== Spef1, Sperm flagellar protein 1 in Mus musculus ==

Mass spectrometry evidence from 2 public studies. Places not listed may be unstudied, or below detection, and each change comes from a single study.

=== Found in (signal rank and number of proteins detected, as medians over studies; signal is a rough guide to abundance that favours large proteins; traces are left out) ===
- alveolar type 2 cells  no. 2400 of 3700 (1 study)
- round spermatids  no. 4600 of 7000 (1 study)

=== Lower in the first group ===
- round spermatids vs late diplotene spermatocytes — sorted male germ cells from mouse testis — 2.2× (n=3)